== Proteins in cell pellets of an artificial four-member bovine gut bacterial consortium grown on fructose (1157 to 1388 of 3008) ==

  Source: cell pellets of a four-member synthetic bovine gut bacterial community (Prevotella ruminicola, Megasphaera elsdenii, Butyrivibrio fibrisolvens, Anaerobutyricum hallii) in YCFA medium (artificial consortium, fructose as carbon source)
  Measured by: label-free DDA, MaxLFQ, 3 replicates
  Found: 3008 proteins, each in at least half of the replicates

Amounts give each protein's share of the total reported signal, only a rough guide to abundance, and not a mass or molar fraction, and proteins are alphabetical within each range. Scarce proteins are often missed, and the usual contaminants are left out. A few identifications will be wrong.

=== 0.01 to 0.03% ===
Gene or accession	Description	Matched species
AVO73757.1	acyl-CoA dehydrogenase	Megasphaera elsdenii
AVO73832.1	bifunctional 3,4-dihydroxy-2-butanone-4-phosphate synthase/GTP cyclohydrolase II	Megasphaera elsdenii
AVO73884.1	glucose-6-phosphate isomerase	Megasphaera elsdenii
AVO73926.1	hypothetical protein C6362_02595	Megasphaera elsdenii
AVO73957.1	type I 3-dehydroquinate dehydratase	Megasphaera elsdenii
AVO73971.1	L-serine ammonia-lyase, iron-sulfur-dependent, subunit beta	Megasphaera elsdenii
AVO74055.1	alpha-glucosidase	Megasphaera elsdenii
AVO74089.1	elongation factor G	Megasphaera elsdenii
AVO74121.1	iron-only hydrogenase system regulator	Megasphaera elsdenii
AVO74289.1	hypothetical protein C6362_04670	Megasphaera elsdenii
AVO74411.1	tyrosine--tRNA ligase	Megasphaera elsdenii
AVO74424.1	50S ribosomal protein L23	Megasphaera elsdenii
AVO74425.1	50S ribosomal protein L2	Megasphaera elsdenii
AVO74488.1	aspartate carbamoyltransferase catalytic subunit	Megasphaera elsdenii
AVO74601.1	DNA-binding response regulator	Megasphaera elsdenii
AVO74747.1	hypothetical protein C6362_07295	Megasphaera elsdenii
AVO74847.1	50S ribosomal protein L32	Megasphaera elsdenii
AVO74883.1	lactate permease	Megasphaera elsdenii
AVO74902.1	anaerobic ribonucleoside-triphosphate reductase activating protein	Megasphaera elsdenii
AVO75015.1	preprotein translocase subunit SecA	Megasphaera elsdenii
AVO75028.1	HD domain-containing protein	Megasphaera elsdenii
AVO75064.1	polyribonucleotide nucleotidyltransferase	Megasphaera elsdenii
AVO75184.1	PFL family protein	Megasphaera elsdenii
AVO75292.1	proline--tRNA ligase	Megasphaera elsdenii
AVO75305.1	XTP/dITP diphosphatase	Megasphaera elsdenii
AVO75319.1	DNA-directed RNA polymerase subunit omega	Megasphaera elsdenii
AVO75425.1	hypothetical protein C6362_10990	Megasphaera elsdenii
AVO75476.1	oxidoreductase	Megasphaera elsdenii
SHH04764.1	iron (metal) dependent repressor, DtxR family	Butyrivibrio fibrisolvens
SHH12823.1	oligopeptide transport system permease protein	Butyrivibrio fibrisolvens
SHH41145.1	manganese-dependent inorganic pyrophosphatase	Butyrivibrio fibrisolvens
SHH41302.1	hypothetical protein SAMN02745229_00379	Butyrivibrio fibrisolvens
SHH41388.1	hypothetical protein SAMN02745229_00381	Butyrivibrio fibrisolvens
SHH42285.1	Uncharacterized conserved protein, DUF1015 family	Butyrivibrio fibrisolvens
SHH43614.1	small subunit ribosomal protein S20	Butyrivibrio fibrisolvens
SHH48159.1	16S rRNA processing protein RimM	Butyrivibrio fibrisolvens
SHH53662.1	3-dehydroquinate dehydratase	Butyrivibrio fibrisolvens
SHH55478.1	hypothetical protein SAMN02745229_00656	Butyrivibrio fibrisolvens
SHH58324.1	Enterochelin esterase	Butyrivibrio fibrisolvens
SHH68108.1	aminotransferase	Butyrivibrio fibrisolvens
SHH68513.1	fructokinase	Butyrivibrio fibrisolvens
SHH82358.1	glutamine amidotransferase	Butyrivibrio fibrisolvens
SHH88205.1	dUTP pyrophosphatase	Butyrivibrio fibrisolvens
SHH89033.1	3-dehydroquinate synthase	Butyrivibrio fibrisolvens
SHI03337.1	N-acetylneuraminate synthase	Butyrivibrio fibrisolvens
SHI03892.1	dTDP-4-amino-4,6-dideoxygalactose transaminase	Butyrivibrio fibrisolvens
SHI04549.1	ribose 5-phosphate isomerase B	Butyrivibrio fibrisolvens
SHI13938.1	Uncharacterized protein YxjI	Butyrivibrio fibrisolvens
SHI15235.1	septum site-determining protein MinC	Butyrivibrio fibrisolvens
SHI15845.1	transcriptional regulator, TetR family	Butyrivibrio fibrisolvens
SHI17719.1	histidinol-phosphate aminotransferase	Butyrivibrio fibrisolvens
SHI18877.1	hypothetical protein SAMN02745229_01983	Butyrivibrio fibrisolvens
SHI20048.1	branched-chain amino acid transport system substrate-binding protein	Butyrivibrio fibrisolvens
SHI20526.1	cell division transport system ATP-binding protein	Butyrivibrio fibrisolvens
SHI20653.1	putative holliday junction resolvase	Butyrivibrio fibrisolvens
SHI20664.1	Uncharacterized protein, UPF0297 family	Butyrivibrio fibrisolvens
SHI20769.1	molecular chaperone DnaJ	Butyrivibrio fibrisolvens
SHI22010.1	Putative adhesin	Butyrivibrio fibrisolvens
SHI22488.1	hypothetical protein SAMN02745229_02192	Butyrivibrio fibrisolvens
SHI23321.1	large subunit ribosomal protein L27	Butyrivibrio fibrisolvens
SHI23363.1	ribosome-associated protein	Butyrivibrio fibrisolvens
SHI24140.1	GTP-binding protein Era	Butyrivibrio fibrisolvens
SHI25149.1	hypothetical protein SAMN02745229_02405	Butyrivibrio fibrisolvens
SHI25359.1	23S rRNA (guanosine2251-2'-O)-methyltransferase	Butyrivibrio fibrisolvens
SHI26040.1	PH domain-containing protein	Butyrivibrio fibrisolvens
SHI26310.1	hypothetical protein SAMN02745229_02554	Butyrivibrio fibrisolvens
SHI27777.1	valyl-tRNA synthetase	Butyrivibrio fibrisolvens
SHI28422.1	hypothetical protein SAMN02745229_02757	Butyrivibrio fibrisolvens
SHI28500.1	flagellar assembly factor FliW	Butyrivibrio fibrisolvens
SHI28593.1	ATPase family associated with various cellular activities (AAA)	Butyrivibrio fibrisolvens
SHI31303.1	4Fe-4S single cluster domain-containing protein	Butyrivibrio fibrisolvens
SHI31365.1	GDSL-like Lipase/Acylhydrolase	Butyrivibrio fibrisolvens
SHI36110.1	uncharacterized protein SAMN02745229_02969	Butyrivibrio fibrisolvens
SHI38237.1	4-O-beta-D-mannosyl-D-glucose phosphorylase	Butyrivibrio fibrisolvens
SHI58092.1	diguanylate cyclase (GGDEF) domain-containing protein	Butyrivibrio fibrisolvens
SHI59363.1	peptide chain release factor 3	Butyrivibrio fibrisolvens
SHI73211.1	2-C-methyl-D-erythritol 4-phosphate cytidylyltransferase	Butyrivibrio fibrisolvens
SHI77667.1	acetolactate synthase, small subunit	Butyrivibrio fibrisolvens
SHI77737.1	acetolactate synthase, small subunit	Butyrivibrio fibrisolvens
SHI82399.1	xylan 1,4-beta-xylosidase	Butyrivibrio fibrisolvens
SHI85400.1	Putative negative regulator of RcsB-dependent stress response	Butyrivibrio fibrisolvens
SHI90332.1	protein phosphatase	Butyrivibrio fibrisolvens
SHI93465.1	ABC-type glycerol-3-phosphate transport system, substrate-binding protein	Butyrivibrio fibrisolvens
SHI96814.1	chromosome partitioning protein	Butyrivibrio fibrisolvens
SHJ01108.1	hypothetical protein SAMN02745229_03969	Butyrivibrio fibrisolvens
SHJ06027.1	transcriptional attenuator, LytR family	Butyrivibrio fibrisolvens
SHJ07053.1	hypothetical protein SAMN02745229_04058	Butyrivibrio fibrisolvens
WP_005343419.1	3-hydroxybutyryl-CoA dehydrogenase	
WP_013063171.1	NADH-quinone oxidoreductase subunit D	Prevotella ruminicola
WP_013063241.1	ROK family protein	Prevotella ruminicola
WP_013063382.1	hybrid sensor histidine kinase/response regulator	
WP_013063423.1	glycoside hydrolase family 97 protein	Prevotella ruminicola
WP_013063464.1	adenylosuccinate lyase	
WP_013063500.1	DUF4254 domain-containing protein	
WP_013063558.1	30S ribosomal protein S9	
WP_013063623.1	acyl-ACP--UDP-N-acetylglucosamine O-acyltransferase	
WP_013063820.1	DNA-directed RNA polymerase subunit omega	
WP_013063885.1	3'-5' exonuclease	Prevotella ruminicola
WP_013064109.1	4-hydroxy-tetrahydrodipicolinate synthase	
WP_013064172.1	mannonate dehydratase	
WP_013064279.1	methionine adenosyltransferase	
WP_013064691.1	nitroreductase	
WP_013064713.1	diaminopimelate dehydrogenase	
WP_013064850.1	tyrosine--tRNA ligase	Prevotella ruminicola
WP_013064854.1	2-oxoacid:ferredoxin oxidoreductase subunit beta	
WP_013065004.1	gluconate 5-dehydrogenase	
WP_013065219.1	lipoprotein	Prevotella ruminicola
WP_013065314.1	Dabb family protein	
WP_013065551.1	pyridoxal 5'-phosphate synthase lyase subunit PdxS	Prevotella ruminicola
WP_013065674.1	DegT/DnrJ/EryC1/StrS family aminotransferase	Prevotella ruminicola
WP_014015942.1	methyltransferase domain-containing protein	Megasphaera elsdenii
WP_014016919.1	DUF4127 family protein	Megasphaera elsdenii
WP_033150052.1	Na(+)-translocating NADH-quinone reductase subunit A	
WP_033151401.1	ATP phosphoribosyltransferase	
WP_041385468.1	ATP-dependent Clp endopeptidase proteolytic subunit ClpP	Prevotella ruminicola
WP_041385857.1	DUF4840 domain-containing protein	
WP_080517203.1	SusF/SusE family outer membrane protein	Prevotella ruminicola
WP_143040062.1	SusC/RagA family TonB-linked outer membrane protein	Prevotella ruminicola

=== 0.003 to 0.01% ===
Id	Protein	Matched species
AVO73483.1	UDP-N-acetylmuramate dehydrogenase	Megasphaera elsdenii
AVO73503.1	tetratricopeptide repeat protein	Megasphaera elsdenii
AVO73525.1	carbohydrate kinase	Megasphaera elsdenii
AVO73724.1	HTH domain-containing protein	Megasphaera elsdenii
AVO73779.1	3-deoxy-manno-octulosonate cytidylyltransferase	Megasphaera elsdenii
AVO73817.1	hypothetical protein C6362_01985	Megasphaera elsdenii
AVO73866.1	HAD family hydrolase	Megasphaera elsdenii
AVO73868.1	hypothetical protein C6362_02285	Megasphaera elsdenii
AVO73892.1	hypothetical protein C6362_02410	Megasphaera elsdenii
AVO73911.1	imidazole glycerol phosphate synthase subunit HisF	Megasphaera elsdenii
AVO74068.1	NUDIX hydrolase	Megasphaera elsdenii
AVO74111.1	nitrogen fixation protein NifH	Megasphaera elsdenii
AVO74286.1	M13 family peptidase	Megasphaera elsdenii
AVO74287.1	pyruvate kinase	Megasphaera elsdenii
AVO74435.1	30S ribosomal protein S14	Megasphaera elsdenii
AVO74446.1	translation initiation factor IF-1	Megasphaera elsdenii
AVO74573.1	recombinase RecA	Megasphaera elsdenii
AVO74595.1	homoserine kinase	Megasphaera elsdenii
AVO74660.1	translation initiation factor IF-3	Megasphaera elsdenii
AVO74773.1	purine-nucleoside phosphorylase	Megasphaera elsdenii
AVO74799.1	hypothetical protein C6362_07570	Megasphaera elsdenii
AVO74814.1	IreB family regulatory phosphoprotein	Megasphaera elsdenii
AVO74815.1	Holliday junction resolvase RuvX	Megasphaera elsdenii
AVO74866.1	tRNA preQ1(34) S-adenosylmethionine ribosyltransferase-isomerase QueA	Megasphaera elsdenii
AVO75055.1	transcriptional repressor	Megasphaera elsdenii
AVO75065.1	deoxyuridine 5'-triphosphate nucleotidohydrolase	Megasphaera elsdenii
AVO75094.1	ATP-dependent chaperone ClpB	Megasphaera elsdenii
AVO75177.1	30S ribosomal protein S21	Megasphaera elsdenii
AVO75191.1	ATP synthase F0 subunit B	Megasphaera elsdenii
AVO75210.1	dTDP-4-dehydrorhamnose reductase	Megasphaera elsdenii
AVO75236.1	aminopeptidase	Megasphaera elsdenii
AVO75402.1	phosphodiesterase	Megasphaera elsdenii
AVO75540.1	ribonuclease M5	Megasphaera elsdenii
SHH01657.1	Uncharacterized protein, UPF0371 family	Butyrivibrio fibrisolvens
SHH04060.1	Uncharacterized protein, UPF0160 family	Butyrivibrio fibrisolvens
SHH14251.1	hypothetical protein SAMN02745229_00341	Butyrivibrio fibrisolvens
SHH42051.1	zinc-ribbon domain-containing protein	Butyrivibrio fibrisolvens
SHH44155.1	Radical SAM superfamily enzyme, MoaA/NifB/PqqE/SkfB family	Butyrivibrio fibrisolvens
SHH45174.1	L-ascorbate metabolism protein UlaG, beta-lactamase superfamily	Butyrivibrio fibrisolvens
SHH47309.1	spermidine/putrescine transport system ATP-binding protein	Butyrivibrio fibrisolvens
SHH66607.1	Sugar phosphate isomerase/epimerase	Butyrivibrio fibrisolvens
SHH67197.1	Carbohydrate binding module (family 6)	Butyrivibrio fibrisolvens
SHH68815.1	3-methyl-2-oxobutanoate hydroxymethyltransferase	Butyrivibrio fibrisolvens
SHH70154.1	hypothetical protein SAMN02745229_00868	Butyrivibrio fibrisolvens
SHH82920.1	anthranilate synthase component 1	Butyrivibrio fibrisolvens
SHH83031.1	aspartate carbamoyltransferase regulatory subunit	Butyrivibrio fibrisolvens
SHH93898.1	DNA-binding protein HU-beta	Butyrivibrio fibrisolvens
SHH94686.1	hypothetical protein SAMN02745229_01284	Butyrivibrio fibrisolvens
SHI03142.1	Radical SAM superfamily enzyme YgiQ, UPF0313 family	Butyrivibrio fibrisolvens
SHI05006.1	small subunit ribosomal protein S18	Butyrivibrio fibrisolvens
SHI11750.1	hypothetical protein SAMN02745229_01520	Butyrivibrio fibrisolvens
SHI11792.1	RNA polymerase primary sigma factor	Butyrivibrio fibrisolvens
SHI13019.1	capsular exopolysaccharide family	Butyrivibrio fibrisolvens
SHI15336.1	chemotaxis protein CheC	Butyrivibrio fibrisolvens
SHI18631.1	GTP cyclohydrolase I	Butyrivibrio fibrisolvens
SHI20445.1	exodeoxyribonuclease V alpha subunit	Butyrivibrio fibrisolvens
SHI20855.1	hypothetical protein SAMN02745229_02096	Butyrivibrio fibrisolvens
SHI23085.1	Uncharacterized conserved protein YloU, alkaline shock protein (Asp23) family	Butyrivibrio fibrisolvens
SHI24000.1	DNA-binding response regulator, OmpR family, contains REC and winged-helix (wHTH) domain	Butyrivibrio fibrisolvens
SHI24404.1	prephenate dehydrogenase	Butyrivibrio fibrisolvens
SHI31614.1	mannose-1-phosphate guanylyltransferase	Butyrivibrio fibrisolvens
SHI40490.1	dihydrodipicolinate reductase	Butyrivibrio fibrisolvens
SHI42133.1	oligopeptide transport system substrate-binding protein	Butyrivibrio fibrisolvens
SHI43823.1	dihydroorotase	Butyrivibrio fibrisolvens
SHI45981.1	Sugar kinase of the NBD/HSP70 family, may contain an N-terminal HTH domain	Butyrivibrio fibrisolvens
SHI46249.1	glutamine synthetase	Butyrivibrio fibrisolvens
SHI47113.1	Glycosidase	Butyrivibrio fibrisolvens
SHI52174.1	catabolite repression HPr-like protein	Butyrivibrio fibrisolvens
SHI52765.1	CubicO group peptidase, beta-lactamase class C family	Butyrivibrio fibrisolvens
SHI55471.1	beta-galactosidase	Butyrivibrio fibrisolvens
SHI59259.1	small subunit ribosomal protein S15	Butyrivibrio fibrisolvens
SHI59895.1	transcriptional regulator, ArgR family	Butyrivibrio fibrisolvens
SHI61891.1	L-ribulose-5-phosphate 4-epimerase	Butyrivibrio fibrisolvens
SHI70739.1	cellobiose phosphorylase	Butyrivibrio fibrisolvens
SHI73318.1	DNA-binding transcriptional activator of the SARP family	Butyrivibrio fibrisolvens
SHI83117.1	Enterochelin esterase	Butyrivibrio fibrisolvens
SHI84330.1	transcriptional regulator, TetR family	Butyrivibrio fibrisolvens
SHI92127.1	molecular chaperone Hsp33	Butyrivibrio fibrisolvens
SHI93694.1	hypothetical protein SAMN02745229_03863	Butyrivibrio fibrisolvens
SHJ03344.1	aspartate aminotransferase	Butyrivibrio fibrisolvens
SHJ04655.1	Transglutaminase-like superfamily protein	Butyrivibrio fibrisolvens
WP_005343669.1	50S ribosomal protein L21	
WP_013063174.1	DUF5110 domain-containing protein	Prevotella ruminicola
WP_013063198.1	hypothetical protein	
WP_013063221.1	aminopeptidase P family protein	Prevotella ruminicola
WP_013063227.1	ribose-phosphate pyrophosphokinase	
WP_013063370.1	DUF3737 family protein	
WP_013063435.1	pyridoxal phosphate-dependent aminotransferase	
WP_013063596.1	UDP-N-acetylmuramoyl-L-alanyl-D-glutamate--2,6-diaminopimelate ligase	Prevotella ruminicola
WP_013063611.1	CinA family protein	
WP_013063665.1	HIT family protein	Prevotella ruminicola
WP_013063683.1	flavodoxin family protein	
WP_013063752.1	stress protein	Prevotella ruminicola
WP_013063851.1	histidine--tRNA ligase	Prevotella ruminicola
WP_013064085.1	ROK family protein	
WP_013064094.1	branched-chain amino acid aminotransferase	Prevotella ruminicola
WP_013064201.1	polyprenyl synthetase family protein	Prevotella ruminicola
WP_013064218.1	hypothetical protein	Prevotella ruminicola
WP_013064715.1	30S ribosomal protein S10	
WP_013064756.1	hypothetical protein	
WP_013064886.1	hypothetical protein	Prevotella ruminicola
WP_013065020.1	glutamine-hydrolyzing GMP synthase	
WP_013065081.1	response regulator transcription factor	
WP_013065273.1	phosphoribosylformylglycinamidine synthase	Prevotella ruminicola
WP_013065343.1	peptidylprolyl isomerase	
WP_013065502.1	DUF4975 domain-containing protein	Prevotella ruminicola
WP_013065512.1	L-ribulose-5-phosphate 4-epimerase	
WP_013065686.1	aspartate-semialdehyde dehydrogenase	
WP_014015686.1	HAD family hydrolase	Megasphaera elsdenii
WP_021907831.1	30S ribosomal protein S3	
WP_033149489.1	50S ribosomal protein L18	
WP_080517211.1	DUF5115 domain-containing protein	Prevotella ruminicola
WP_096241089.1	50S ribosomal protein L7/L12	
WP_096241090.1	50S ribosomal protein L10	Anaerobutyricum hallii